TG 18:3_40:5

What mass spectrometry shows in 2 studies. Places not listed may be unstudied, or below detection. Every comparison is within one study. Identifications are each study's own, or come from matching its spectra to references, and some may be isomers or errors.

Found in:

liver (Mus musculus): 1 study
liver tumor (Mus musculus): 1 study

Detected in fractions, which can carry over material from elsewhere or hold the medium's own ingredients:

SH-SY5Y cells, endolysosomes (Homo sapiens): 1 study

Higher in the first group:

high fat diet vs control diet, both PBS injected — liver of adult male C57BL/6N mice — 6x (n=4)
tumor vs adjacent liver, high fat diet with diethylnitrosamine — hepatocellular carcinoma tumor tissue of adult male C57BL/6N mice vs liver of adult male C57BL/6N mice — 3.1x (n=4)